**STAT3, Signal transducer and activator of transcription, Chlorocebus sabaeus**

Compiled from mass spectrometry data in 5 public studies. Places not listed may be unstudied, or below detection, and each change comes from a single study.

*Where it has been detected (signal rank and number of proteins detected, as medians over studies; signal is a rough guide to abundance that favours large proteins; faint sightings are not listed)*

  COS-7 cells | rank 880 of 7900 (1 study)
  Vero E6 cells (Chlorocebus sabaeus with Severe acute respiratory syndrome coronavirus 2) | rank 1300 of 4300 (4 studies, 840 to 3700)
  Vero E6 cells | rank 2400 of 5100 (2 studies, 1100 to 3600)